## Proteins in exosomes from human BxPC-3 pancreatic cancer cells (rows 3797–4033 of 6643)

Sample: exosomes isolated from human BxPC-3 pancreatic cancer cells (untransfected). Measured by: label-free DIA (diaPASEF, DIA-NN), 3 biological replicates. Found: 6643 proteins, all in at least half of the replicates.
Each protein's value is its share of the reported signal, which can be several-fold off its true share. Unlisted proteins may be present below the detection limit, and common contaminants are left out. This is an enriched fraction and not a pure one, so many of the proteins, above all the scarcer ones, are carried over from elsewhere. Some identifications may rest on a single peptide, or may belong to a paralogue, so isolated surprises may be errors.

gene	accession	description	amount (ppm)	found in	known location
ATP2B3	Q16720	Plasma membrane calcium-transporting ATPase 3	30	3/3	cell membrane and presynaptic cell membrane
PRAG1	Q86YV5	Inactive tyrosine-protein kinase PRAG1	30	3/3	cytoplasm and cell junction
TMEM87A	Q8NBN3	Transmembrane protein 87A	30	3/3	cell membrane and Golgi
SAP130	Q9H0E3	Histone deacetylase complex subunit SAP130	30	3/3	nucleus
DENND4C	Q5VZ89	DENN domain-containing protein 4C	30	3/3	cytoplasmic vesicle membrane and cell membrane
USP19	O94966	Ubiquitin carboxyl-terminal hydrolase 19	30	3/3	endoplasmic reticulum
UBQLN4	Q9NRR5	Ubiquilin-4	30	3/3	nucleus and cytoplasm
ALG8	Q9BVK2	Dolichyl pyrophosphate Glc1Man9GlcNAc2 alpha-1,3-glucosyltransferase	30	3/3	endoplasmic reticulum
MTA3	Q9BTC8	Metastasis-associated protein MTA3	30	3/3	nucleus and cytoplasm
ECE1	P42892	Endothelin-converting enzyme 1	30	3/3	cell membrane
PI4K2B	Q8TCG2	Phosphatidylinositol 4-kinase type 2-beta	30	3/3	cytoplasm and cytosol
KPNA3	O00505	Importin subunit alpha-4	30	3/3	cytoplasm and nucleus
KDSR	Q06136	3-ketodihydrosphingosine reductase	30	3/3	endoplasmic reticulum
IQGAP2	Q13576	Ras GTPase-activating-like protein IQGAP2	30	3/3	
PLS1	Q14651	Plastin-1	30	3/3	cytoplasm and cell projection
NCK2	O43639	Cytoplasmic protein NCK2	30	3/3	cytoplasm and endoplasmic reticulum
ANTXR2	P58335	Anthrax toxin receptor 2	30	3/3	cell membrane and endoplasmic reticulum
PPP2R2D	Q66LE6	Serine/threonine-protein phosphatase 2A 55 kDa regulatory subunit B delta isoform	30	3/3	cytoplasm
MTMR14	Q8NCE2	Phosphatidylinositol-3,5-bisphosphate 3-phosphatase MTMR14	30	3/3	cytoplasm
HDHD5	Q9BXW7	Haloacid dehalogenase-like hydrolase domain-containing 5	29	3/3	
TAF9	Q16594	Transcription initiation factor TFIID subunit 9	29	3/3	nucleus
REL	Q04864	Proto-oncogene c-Rel	29	3/3	nucleus
NAB2	Q15742	NGFI-A-binding protein 2	29	3/3	nucleus
GKN1	Q9NS71	Gastrokine-1	29	3/3	secreted and cytoplasmic granule
CWC22	Q9HCG8	Pre-mRNA-splicing factor CWC22 homolog	29	3/3	nucleus
DSP	P15924	Desmoplakin	29	3/3	cell junction and desmosome
PHKB	Q93100	Phosphorylase b kinase regulatory subunit beta	29	3/3	cell membrane
HIBCH	Q6NVY1	3-hydroxyisobutyryl-CoA hydrolase, mitochondrial	29	3/3	mitochondrion
EIF4ENIF1	Q9NRA8	Eukaryotic translation initiation factor 4E transporter	29	2/3	cytoplasm and p-body
LIG1	P18858	DNA ligase 1	29	3/3	nucleus
VPS8	Q8N3P4	Vacuolar protein sorting-associated protein 8 homolog	29	3/3	early endosome
KTN1	Q86UP2	Kinectin	29	3/3	endoplasmic reticulum
ARHGAP9	Q9BRR9	Rho GTPase-activating protein 9	29	3/3	
CFH	P08603	Complement factor H	29	3/3	secreted
SPON1	Q9HCB6	Spondin-1	29	3/3	secreted and extracellular space
MRAS	O14807	Ras-related protein M-Ras	29	3/3	cell membrane
CXCR4	P61073	C-X-C chemokine receptor type 4	29	3/3	cell membrane and cell junction
LAMA3	K7EQ42	Laminin subunit alpha 3	29	3/3	
DDX42	Q86XP3	ATP-dependent RNA helicase DDX42	29	3/3	cytoplasm and nucleus
ARHGEF39	Q8N4T4	Rho guanine nucleotide exchange factor 39	29	3/3	cell membrane
CDKN2AIP	Q9NXV6	CDKN2A-interacting protein	29	3/3	nucleus and nucleoplasm
CLASP2	O75122	CLIP-associating protein 2	29	3/3	cytoplasm and cytoskeleton
HMBS	P08397	Porphobilinogen deaminase	29	3/3	cytoplasm and cytosol
ACSF3	Q4G176	Malonate--CoA ligase ACSF3, mitochondrial	29	3/3	mitochondrion
DIPK2A	Q8NDZ4	Divergent protein kinase domain 2A	29	3/3	cytoplasmic vesicle and copi-coated vesicle
NAF1	Q96HR8	H/ACA ribonucleoprotein complex non-core subunit NAF1	29	3/3	cytoplasm and nucleus
NEK6	Q9HC98	Serine/threonine-protein kinase Nek6	29	3/3	cytoplasm and nucleus
ALDH1B1	P30837	Aldehyde dehydrogenase X, mitochondrial	29	3/3	mitochondrion
TKFC	Q3LXA3	Triokinase/FMN cyclase	29	3/3	
WDR41	Q9HAD4	WD repeat-containing protein 41	29	3/3	cytoplasm
PCCB	P05166	Propionyl-CoA carboxylase beta chain, mitochondrial	29	3/3	mitochondrion
HECTD1	Q9ULT8	E3 ubiquitin-protein ligase HECTD1	29	3/3	
MRPL11	Q9Y3B7	Large ribosomal subunit protein uL11m	29	3/3	mitochondrion
FIBP	O43427	Acidic fibroblast growth factor intracellular-binding protein	29	3/3	nucleus and endomembrane system
FNBP1	Q96RU3	Formin-binding protein 1	29	3/3	cytoplasm and cytoskeleton
SUDS3	Q9H7L9	Sin3 histone deacetylase corepressor complex component SDS3	29	3/3	nucleus
MARK3	P27448	MAP/microtubule affinity-regulating kinase 3	29	3/3	cell membrane and cell projection
DNASE2	O00115	Deoxyribonuclease-2-alpha	29	3/3	lysosome
LCMT1	Q9UIC8	Leucine carboxyl methyltransferase 1	29	3/3	
NME3	Q13232	Nucleoside diphosphate kinase 3	29	3/3	mitochondrion and cytoplasm
RRAS	P10301	Ras-related protein R-Ras	29	3/3	cell membrane
ARID2	Q68CP9	AT-rich interactive domain-containing protein 2	29	3/3	nucleus
ATG9A	Q7Z3C6	Autophagy-related protein 9A	29	3/3	preautophagosomal structure membrane and cytoplasmic vesicle
RSRC2	Q7L4I2	Arginine/serine-rich coiled-coil protein 2	29	3/3	
MTX2	O75431	Metaxin-2	29	3/3	mitochondrion
TARBP1	Q13395	tRNA (guanosine(18)-2'-O)-methyltransferase TARBP1	29	3/3	
SUSD3	Q96L08	Sushi domain-containing protein 3	29	3/3	cell membrane
AGMAT	Q9BSE5	Guanidino acid hydrolase, mitochondrial	29	3/3	mitochondrion
NIPSNAP1	Q9BPW8	Protein NipSnap homolog 1	29	3/3	mitochondrion
FKBP9	O95302	Peptidyl-prolyl cis-trans isomerase FKBP9	29	3/3	endoplasmic reticulum
COMMD8	Q9NX08	COMM domain-containing protein 8	29	3/3	cytoplasm and nucleus
COG6	Q9Y2V7	Conserved oligomeric Golgi complex subunit 6	29	3/3	Golgi
PNO1	Q9NRX1	RNA-binding protein PNO1	29	3/3	nucleus and nucleolus
ZMYND8	Q9ULU4	MYND-type zinc finger-containing chromatin reader ZMYND8	29	3/3	nucleus and chromosome
SDK1	Q7Z5N4	Protein sidekick-1	29	3/3	cell membrane and synapse
INTS13	Q9NVM9	Integrator complex subunit 13	29	3/3	nucleus and cytoplasm
NUB1	Q9Y5A7	NEDD8 ultimate buster 1	29	3/3	nucleus
RPTOR	Q8N122	Regulatory-associated protein of mTOR	29	3/3	lysosome and cytoplasm
INTS1	Q8N201	Integrator complex subunit 1	29	3/3	nucleus
SMC5	Q8IY18	Structural maintenance of chromosomes protein 5	29	3/3	nucleus and chromosome
KIF3B	O15066	Kinesin-like protein KIF3B	29	3/3	cytoplasm and cytoskeleton
SCLY	Q96I15	Selenocysteine lyase	29	3/3	cytoplasm and cytosol
TBC1D5	Q92609	TBC1 domain family member 5	29	3/3	endosome membrane and cytoplasmic vesicle
CYBC1	Q9BQA9	Cytochrome b-245 chaperone 1	29	3/3	endoplasmic reticulum
MESD	Q14696	LRP chaperone MESD	28	3/3	endoplasmic reticulum
FAM177A1	Q8N128	Protein FAM177A1	28	3/3	
TGFBR2	P37173	TGF-beta receptor type-2	28	3/3	cell membrane and membrane raft
INTS7	Q9NVH2	Integrator complex subunit 7	28	3/3	nucleus and chromosome
NECAP2	Q9NVZ3	Adaptin ear-binding coat-associated protein 2	28	3/3	cytoplasmic vesicle and clathrin-coated vesicle membrane
COG3	Q96JB2	Conserved oligomeric Golgi complex subunit 3	28	3/3	Golgi
SLAMF7	Q9NQ25	SLAM family member 7	28	3/3	membrane
PSEN1	P49768	Presenilin-1	28	3/3	endoplasmic reticulum and Golgi
METTL1	Q9UBP6	tRNA (guanine-N(7)-)-methyltransferase	28	3/3	nucleus
TOR1AIP2	Q8NFQ8	Torsin-1A-interacting protein 2	28	3/3	endoplasmic reticulum and nucleus
RABEP2	Q9H5N1	Rab GTPase-binding effector protein 2	28	3/3	cytoplasm and early endosome
MBD3	O95983	Methyl-CpG-binding domain protein 3	28	3/3	nucleus and chromosome
ABCC4	O15439	ATP-binding cassette sub-family C member 4	28	3/3	basolateral cell membrane and apical cell membrane
NAA16	Q6N069	N-alpha-acetyltransferase 16, NatA auxiliary subunit	28	3/3	
RXRB	P28702	Retinoic acid receptor RXR-beta	28	3/3	nucleus and cytoplasm
RIOX1	Q9H6W3	Ribosomal oxygenase 1	28	3/3	nucleus and nucleolus
RNASE2	P10153	Non-secretory ribonuclease	28	3/3	lysosome and cytoplasmic granule
HMG20A	Q9NP66	High mobility group protein 20A	28	3/3	nucleus
NGLY1	Q96IV0	Peptide-N(4)-(N-acetyl-beta-glucosaminyl)asparagine amidase	28	3/3	cytoplasm
SEPHS1	P49903	Selenide, water dikinase 1	28	3/3	cell membrane and nucleus
AGTRAP	Q6RW13	Type-1 angiotensin II receptor-associated protein	28	3/3	endoplasmic reticulum and Golgi
CLPTM1	O96005	Putative lipid scramblase CLPTM1	28	3/3	membrane
MRPS27	Q92552	Small ribosomal subunit protein mS27	28	3/3	cytoplasm and mitochondrion
STRN4	Q9NRL3	Striatin-4	28	3/3	cytoplasm
POLR3D	P05423	DNA-directed RNA polymerase III subunit RPC4	28	3/3	nucleus
TRMT6	Q9UJA5	tRNA (adenine(58)-N(1))-methyltransferase non-catalytic subunit TRM6	28	3/3	nucleus
MASP2	O00187	Mannan-binding lectin serine protease 2	28	3/3	secreted
PDE9A	O76083	High affinity cGMP-specific 3',5'-cyclic phosphodiesterase 9A	28	3/3	cell projection and ruffle membrane
SLPI	P03973	Antileukoproteinase	28	3/3	secreted
CBX1	P83916	Chromobox protein homolog 1	28	3/3	nucleus
DENND4B	O75064	DENN domain-containing protein 4B	28	3/3	Golgi
JMJD6	Q6NYC1	Bifunctional arginine demethylase and lysyl-hydroxylase JMJD6	28	3/3	nucleus and nucleoplasm
CALCOCO2	Q13137	Calcium-binding and coiled-coil domain-containing protein 2	28	3/3	cytoplasm and perinuclear region
NEK1	Q96PY6	Serine/threonine-protein kinase Nek1	28	2/3	nucleus and cytoplasm
PGAP1	Q75T13	GPI inositol-deacylase	28	3/3	endoplasmic reticulum
DNAJA4	Q8WW22	DnaJ homolog subfamily A member 4	28	3/3	membrane
LARP4	Q71RC2	La-related protein 4	28	3/3	cytoplasm and stress granule
TARS2	Q9BW92	Threonine--tRNA ligase, mitochondrial	28	3/3	mitochondrion
IFT140	Q96RY7	Intraflagellar transport protein 140 homolog	28	3/3	cytoplasm and cytoskeleton
POLA1	P09884	DNA polymerase alpha catalytic subunit	28	3/3	nucleus and cytoplasm
CBLN4	Q9NTU7	Cerebellin-4	28	3/3	secreted and synapse
CAV1	Q03135	Caveolin-1	28	3/3	Golgi and cell membrane
DTD1	Q8TEA8	D-aminoacyl-tRNA deacylase 1	28	3/3	nucleus and cytoplasm
OSBPL11	Q9BXB4	Oxysterol-binding protein-related protein 11	28	3/3	late endosome membrane and Golgi
CRLF3	Q8IUI8	Cytokine receptor-like factor 3	28	3/3	cytoplasm
TNFAIP2	Q03169	Tumor necrosis factor alpha-induced protein 2	28	3/3	
RMDN1	Q96DB5	Regulator of microtubule dynamics protein 1	28	3/3	cytoplasm and cytoskeleton
CERT1	Q9Y5P4	Ceramide transfer protein	28	3/3	cytoplasm and Golgi
RANBP3	Q9H6Z4	Ran-binding protein 3	28	3/3	cytoplasm and nucleus
CKAP4	Q07065	Cytoskeleton-associated protein 4	28	3/3	endoplasmic reticulum and cell membrane
EHD2	Q9NZN4	EH domain-containing protein 2	28	3/3	cell membrane and membrane
RAB29	O14966	Ras-related protein Rab-7L1	28	3/3	cell membrane and cytoplasm
ERGIC1	Q969X5	Endoplasmic reticulum-Golgi intermediate compartment protein 1	28	3/3	endoplasmic reticulum and Golgi
FAM20B	O75063	Glycosaminoglycan xylosylkinase	28	3/3	Golgi
TTI1	O43156	TELO2-interacting protein 1 homolog	28	3/3	cytoplasm
TADA1	Q96BN2	Transcriptional adapter 1	28	3/3	nucleus
EGFR	P00533	Epidermal growth factor receptor	28	3/3	cell membrane and endoplasmic reticulum
RNF115	Q9Y4L5	E3 ubiquitin-protein ligase RNF115	28	3/3	cytoplasm and nucleus
DPP4	P27487	Dipeptidyl peptidase 4	28	3/3	secreted and cell membrane
CMIP	Q8IY22	C-Maf-inducing protein	28	3/3	nucleus and cytoplasm
TXN2	Q99757	Thioredoxin, mitochondrial	28	3/3	mitochondrion
KCTD10	Q9H3F6	BTB/POZ domain-containing adapter for CUL3-mediated RhoA degradation protein 3	28	3/3	nucleus
MCCC1	Q96RQ3	Methylcrotonoyl-CoA carboxylase subunit alpha, mitochondrial	28	3/3	mitochondrion
PIEZO1	Q92508	Piezo-type mechanosensitive ion channel component 1	28	3/3	endoplasmic reticulum and cell membrane
MAP4	P27816	Microtubule-associated protein 4	28	3/3	cytoplasm and cytoskeleton
CLIP1	P30622	CAP-Gly domain-containing linker protein 1	28	3/3	cytoplasm and cytoskeleton
NELFCD	Q8IXH7	Negative elongation factor C/D	28	3/3	nucleus
SIPA1L1	O43166	Signal-induced proliferation-associated 1-like protein 1	28	3/3	cytoplasm and cytoskeleton
MYCBP2	O75592	E3 ubiquitin-protein ligase MYCBP2	28	3/3	nucleus and cell projection
COPS6	Q7L5N1	COP9 signalosome complex subunit 6	28	3/3	nucleus and cytoplasm
LPCAT3	Q6P1A2	Lysophospholipid acyltransferase 5	28	3/3	endoplasmic reticulum
MAD2L1	Q13257	Mitotic spindle assembly checkpoint protein MAD2A	28	3/3	nucleus and chromosome
PRIM2	P49643	DNA primase large subunit	28	3/3	
RAB11FIP1	Q6WKZ4	Rab11 family-interacting protein 1	28	3/3	recycling endosome and cytoplasmic vesicle
NUP188	Q5SRE5	Nucleoporin NUP188	28	3/3	nucleus and nuclear pore complex
ATP11C	Q8NB49	Phospholipid-transporting ATPase IG	28	3/3	cell membrane and endoplasmic reticulum
CRYZL1	O95825	Quinone oxidoreductase-like protein 1	28	3/3	early endosome
VCPIP1	Q96JH7	Deubiquitinating protein VCPIP1	28	3/3	nucleus and cytoplasm
NDUFB9	Q9Y6M9	NADH dehydrogenase [ubiquinone] 1 beta subcomplex subunit 9	28	3/3	mitochondrion
GM2A	P17900	Ganglioside GM2 activator	28	3/3	lysosome
SETD2	Q9BYW2	Histone-lysine N-methyltransferase SETD2	28	3/3	nucleus and chromosome
TOM1L2	Q6ZVM7	TOM1-like protein 2	28	3/3	
NF1	P21359	Neurofibromin	28	3/3	nucleus and nucleolus
OLFML3	Q9NRN5	Olfactomedin-like protein 3	28	3/3	secreted
REXO4	Q9GZR2	RNA exonuclease 4	27	3/3	nucleus and nucleolus
RHOT1	Q8IXI2	Mitochondrial Rho GTPase 1	27	3/3	mitochondrion
SLC7A11	Q9UPY5	Cystine/glutamate transporter	27	3/3	cell membrane and cell projection
GATB	O75879	Glutamyl-tRNA(Gln) amidotransferase subunit B, mitochondrial	27	3/3	mitochondrion
NECTIN1	Q15223	Nectin-1	27	2/3	cell membrane and cell junction
GRK6	P43250	G protein-coupled receptor kinase 6	27	3/3	membrane
ACOT13	Q9NPJ3	Acyl-coenzyme A thioesterase 13	27	3/3	cytoplasm and cytosol
LSM3	P62310	U6 snRNA-associated Sm-like protein LSm3	27	3/3	nucleus
TK2	O00142	Thymidine kinase 2, mitochondrial	27	3/3	mitochondrion
GLRX	P35754	Glutaredoxin-1	27	3/3	cytoplasm
GTF3C1	Q12789	General transcription factor 3C polypeptide 1	27	3/3	nucleus
HEBP1	Q9NRV9	Heme-binding protein 1	27	3/3	cytoplasm
AGPAT5	Q9NUQ2	1-acyl-sn-glycerol-3-phosphate acyltransferase epsilon	27	3/3	endoplasmic reticulum and nucleus
SMAD1	Q15797	Mothers against decapentaplegic homolog 1	27	3/3	cytoplasm and nucleus
PRKD2	Q9BZL6	Serine/threonine-protein kinase D2	27	3/3	cytoplasm and cell membrane
MAP4K5	Q9Y4K4	Mitogen-activated protein kinase kinase kinase kinase 5	27	3/3	cytoplasm
FCGR2A	P12318	Low affinity immunoglobulin gamma Fc region receptor II-a	27	2/3	cell membrane
TBCEL	Q5QJ74	Tubulin-specific chaperone cofactor E-like protein	27	3/3	cytoplasm and cytoskeleton
KHNYN	O15037	Protein KHNYN	27	3/3	
UHRF2	Q96PU4	E3 ubiquitin-protein ligase UHRF2	27	3/3	nucleus and chromosome
ATXN10	Q9UBB4	Ataxin-10	27	3/3	cytoplasm and perinuclear region
MRPL13	Q9BYD1	Large ribosomal subunit protein uL13m	27	3/3	mitochondrion
GPX7	Q96SL4	Glutathione peroxidase 7	27	3/3	secreted
RND3	P61587	Rho-related GTP-binding protein RhoE	27	3/3	Golgi
DNAAF5	Q86Y56	Dynein axonemal assembly factor 5	27	3/3	cytoplasm and dynein axonemal particle
DDX56	Q9NY93	Probable ATP-dependent RNA helicase DDX56	27	3/3	nucleus and nucleolus
PHAX	Q9H814	Phosphorylated adapter RNA export protein	27	3/3	nucleus and nucleoplasm
NCAPH2	Q6IBW4	Condensin-2 complex subunit H2	27	3/3	nucleus and chromosome
ABHD11	Q8NFV4	sn-1-specific diacylglycerol lipase ABHD11	27	3/3	mitochondrion
RING1	Q06587	E3 ubiquitin-protein ligase RING1	27	3/3	nucleus
CCNYL1	Q8N7R7	Cyclin-Y-like protein 1	27	3/3	cell membrane
ANKS1A	Q92625	Ankyrin repeat and SAM domain-containing protein 1A	27	3/3	cytoplasm and cell projection
DHX35	Q9H5Z1	Probable ATP-dependent RNA helicase DHX35	27	3/3	
FUCA2	Q9BTY2	Plasma alpha-L-fucosidase	27	3/3	secreted
PBXIP1	Q96AQ6	Pre-B-cell leukemia transcription factor-interacting protein 1	27	3/3	cytoplasm and cytoskeleton
TNF	P01375	Tumor necrosis factor	27	3/3	cell membrane and membrane
PON2	Q15165	Serum paraoxonase/arylesterase 2	27	3/3	membrane
ENSA	O43768	Alpha-endosulfine	27	3/3	cytoplasm
RABEP1	Q15276	Rab GTPase-binding effector protein 1	27	3/3	cytoplasm and early endosome
NUP50	Q9UKX7	Nuclear pore complex protein Nup50	27	3/3	nucleus and nuclear pore complex
KAT7	O95251	Histone acetyltransferase KAT7	27	3/3	nucleus and chromosome
ARHGEF10	O15013	Rho guanine nucleotide exchange factor 10	27	3/3	
EIF2B2	P49770	Translation initiation factor eIF2B subunit beta	27	3/3	cytoplasm and cytosol
INPP5B	P32019	Type II inositol 1,4,5-trisphosphate 5-phosphatase	27	3/3	cytoplasm and cytosol
MAP3K4	Q9Y6R4	Mitogen-activated protein kinase kinase kinase 4	27	3/3	cytoplasm and perinuclear region
ZFR	Q96KR1	Zinc finger RNA-binding protein	27	3/3	nucleus and cytoplasm
HOMER3	Q9NSC5	Homer protein homolog 3	27	3/3	cytoplasm and postsynaptic density
IRGQ	Q8WZA9	Immunity-related GTPase family Q protein	27	3/3	lysosome and cytoplasmic vesicle
CARHSP1	Q9Y2V2	Calcium-regulated heat-stable protein 1	27	3/3	cytoplasm and p-body
MED14	O60244	Mediator of RNA polymerase II transcription subunit 14	27	3/3	nucleus
FAT1	Q14517	Protocadherin Fat 1	27	3/3	cell membrane and nucleus
IFI35	P80217	Interferon-induced 35 kDa protein	27	3/3	cytoplasm and nucleus
SPOCK1	Q08629	Testican-1	27	3/3	secreted and extracellular space
NBAS	A2RRP1	NBAS subunit of NRZ tethering complex	27	3/3	cytoplasm and endoplasmic reticulum
ATAD3B	Q5T9A4	ATPase family AAA domain-containing protein 3B	27	3/3	mitochondrion
MLST8	Q9BVC4	Target of rapamycin complex subunit LST8	27	3/3	lysosome and cytoplasm
PITRM1	Q5JRX3	Presequence protease, mitochondrial	27	3/3	mitochondrion
ACADSB	P45954	Short/branched chain specific acyl-CoA dehydrogenase, mitochondrial	27	3/3	mitochondrion
MYH11	P35749	Myosin-11	27	3/3	melanosome
SCIN	Q9Y6U3	Scinderin	27	3/3	cytoplasm and cytoskeleton
RIOK2	Q9BVS4	Serine/threonine-protein kinase RIO2	27	3/3	cytoplasm
RB1	P06400	Retinoblastoma-associated protein	27	3/3	nucleus and cytoplasm
CSNK1G2	P78368	Casein kinase I isoform gamma-2	27	3/3	cytoplasm and cell cortex
MED16	Q9Y2X0	Mediator of RNA polymerase II transcription subunit 16	27	3/3	nucleus
NF2	P35240	Merlin	27	3/3	cell projection and filopodium membrane
TBPL1	P62380	TATA box-binding protein-like 1	27	3/3	cytoplasm and nucleus
CLTCL1	P53675	Clathrin heavy chain 2	27	2/3	cytoplasmic vesicle membrane and membrane
IRS2	Q9Y4H2	Insulin receptor substrate 2	27	3/3	cytoplasm and cytosol
HSP90AA4P	Q58FG1	Putative heat shock protein HSP 90-alpha A4	27	3/3	cytoplasm